# Hid1, HID1 domain containing in Rattus norvegicus

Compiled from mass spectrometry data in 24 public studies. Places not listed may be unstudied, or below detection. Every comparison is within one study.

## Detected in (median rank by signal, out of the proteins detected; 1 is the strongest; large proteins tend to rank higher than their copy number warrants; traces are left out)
- submandibular gland [#510 of 4700 (1 study)]
- prostate [#590 of 3900 (1 study)]
- INS-1 cells [#1000 of 5000 (1 study)]
- cultured neuronal cells [#1200 of 6300 (1 study)]
- INS-1E cells [#1200 of 6300 (2 studies, 990 to 1500)]
- PC12 cells [#1300 of 3700 (2 studies, 1200 to 1300)]
- neurointermediate lobe of pituitary [#2300 of 7400 (2 studies, 2200 to 2400)]
- frontal cortex [#2200 of 5800 (2 studies, 1900 to 2600)]
- trigeminal ganglion [#2600 of 4800 (1 study)]
- brain [#2300 of 3900 (1 study)]
- hippocampus [#2700 of 4800 (7 studies, 1600 to 4000)]
- cortical neurons [#2800 of 4700 (1 study)]
- cerebral cortex [#2700 of 3900 (1 study)]
- heart primordium [#4000 of 7200 (1 study)]

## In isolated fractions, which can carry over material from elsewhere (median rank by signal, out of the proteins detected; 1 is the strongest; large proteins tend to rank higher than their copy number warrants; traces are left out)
- INS-1E cells, membranes [#780 of 9300 (1 study)]
- cultured neuronal cells, culture medium [#670 of 2900 (1 study)]
- INS-1E cells, nucleus [#1900 of 9300 (1 study)]
- INS-1E cells, cytoplasm [#2000 of 6800 (1 study)]

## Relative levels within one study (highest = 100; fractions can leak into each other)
- fractions of INS-1E cells: membranes 100, whole 48, nucleus 39, cytoplasm 30

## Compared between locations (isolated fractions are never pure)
- cytoplasm vs total lysate [Rattus norvegicus INS-1E cells]: 2× lower (n=3)
- membrane fraction vs total lysate [Rattus norvegicus INS-1E cells]: 1.7× higher (n=3)